Title: G-type lectin S-receptor-like serine/threonine-protein kinase At1g11300 (At1g11300), Arabidopsis thaliana

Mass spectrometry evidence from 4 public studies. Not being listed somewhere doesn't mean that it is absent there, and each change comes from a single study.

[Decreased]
• 10 mM KNO3 vs 1 mM KNO3, in Col-0 wild type, in roots of 11-day-old Arabidopsis thaliana seedlings: 3.1-fold (n=4)
• 10 mM KNO3 vs 1 mM KNO3, in nlp7 mutant, in roots of 11-day-old Arabidopsis thaliana seedlings: 2.5-fold (n=4)
• 10 mM KNO3 vs 1 mM KNO3, in anac mutant, in roots of 11-day-old Arabidopsis thaliana seedlings: 4.7-fold (n=3)

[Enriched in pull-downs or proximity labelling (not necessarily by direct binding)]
• TurboID-YFP-LTI6b pull-down vs untagged rhm1-1 background, in streptavidin pull-downs from biotin-treated rhm1-1 mutant seedlings expressing TurboID-YFP-LTI6b vs streptavidin pull-downs from biotin-treated rhm1-1 mutant seedlings without TurboID construct: quantified only in LTI6b in rhm1-1 (n=3)
• TurboID-YFP-REM1.2 vs Col-0 without TurboID, both in 0.5 M sorbitol for 15 min, in streptavidin pull-downs of biotinylated proteins from five-day-old Arabidopsis thaliana seedlings: quantified only in REM1.2 sorbitol (n=3)
• TurboID-ROP6 pull-down vs TurboID-YFP alone, both IAA-treated, in streptavidin pull-downs from 7-day-old Arabidopsis thaliana seedlings expressing TurboID-Venus-ROP6 vs streptavidin pull-downs from 7-day-old Arabidopsis thaliana seedlings expressing TurboID-YFP: quantified only in ROP6 IAA (n=3)
• NRL5-miniTurbo pull-down vs promoter-only YFP-miniTurbo, both on control plates, in miniTurbo proximity-labelling pull-downs from Arabidopsis thaliana seedlings: 6.6-fold (n=6)
• NRL5-miniTurbo pull-down vs promoter-only YFP-miniTurbo, both under low water potential, in miniTurbo proximity-labelling pull-downs from Arabidopsis thaliana seedlings: 8.5-fold (n=4)
• NRL5 P335L-miniTurbo pull-down vs promoter-only YFP-miniTurbo, both on control plates, in miniTurbo proximity-labelling pull-downs from Arabidopsis thaliana seedlings: 5.7-fold (n=6)